CHLRE_08g361850v5, Uncharacterized protein in Chlamydomonas reinhardtii

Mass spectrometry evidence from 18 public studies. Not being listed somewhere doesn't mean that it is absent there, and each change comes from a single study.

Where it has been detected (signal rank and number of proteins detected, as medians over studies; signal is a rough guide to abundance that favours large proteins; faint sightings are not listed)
- cultured cells | rank 610 of 2700 (16 studies, middle half 440 to 740)

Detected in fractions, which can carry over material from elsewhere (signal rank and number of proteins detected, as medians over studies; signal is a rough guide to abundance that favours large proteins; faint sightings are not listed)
- cultured cells, thylakoid membranes | rank 300 of 1300 (1 study)
- cultured cells, thylakoids | rank 520 of 2200 (1 study)

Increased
- Chlamydomonas reinhardtii CC-4349 cells grown photoautotrophically; very low CO2 (24 h) vs high CO2, in wild type: 1.9-fold (n=6)

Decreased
- Chlamydomonas reinhardtii cells grown photoautotrophically in TP medium (strains CC-124, CC-125 and CC-4375 IFT46::YFP); high light for 24 h vs normal light: 1.7-fold (n=12)